**yellow-e – RE55542p in Drosophila melanogaster [Q9VFV1]**

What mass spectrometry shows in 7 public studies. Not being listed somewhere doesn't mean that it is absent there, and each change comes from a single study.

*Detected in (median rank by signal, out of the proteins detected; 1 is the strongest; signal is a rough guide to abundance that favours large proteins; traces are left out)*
* head | #1000 of 5300 (3 studies, 840 to 2300)
* prepupa | #1400 of 6900 (1 study)
* larva | #1400 of 5100 (2 studies, 1200 to 1600)

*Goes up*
* POLγ exonuclease-deficient mtDNA mutator vs tamas wild-type control, in whole third instar Drosophila melanogaster larvae: 1.7-fold (n=4)
* RpS3 heterozygous mutant vs wild type, in wing imaginal discs of third-instar larvae of Drosophila melanogaster: 1.5-fold (n=3)

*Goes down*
* salm knockdown vs wild type, in indirect flight muscles of adult Drosophila melanogaster: 3.2-fold (n=2)